Title: Rattus norvegicus Arhgef9 – Rho guanine nucleotide exchange factor 9

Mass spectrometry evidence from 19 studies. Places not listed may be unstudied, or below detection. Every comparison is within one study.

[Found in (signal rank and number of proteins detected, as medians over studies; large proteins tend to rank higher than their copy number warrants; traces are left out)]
- lateral septum  no. 1100 of 3800 (1 study)
- medial prefrontal cortex  no. 2000 of 4500 (1 study)
- nucleus accumbens  no. 2500 of 5900 (2 studies, 1900 to 3100)
- hippocampus  no. 2200 of 4800 (7 studies, 1100 to 2900)
- spinal cord  no. 2700 of 6200 (3 studies, 2200 to 3700)
- medial amygdala  no. 2300 of 4500 (1 study)
- frontal cortex  no. 2600 of 5800 (2 studies, 1600 to 3700)
- neocortex  no. 2100 of 3300 (1 study)
- brain  no. 3100 of 5700 (2 studies, 2300 to 3900)
- cultured neuronal cells  no. 4300 of 6300 (1 study)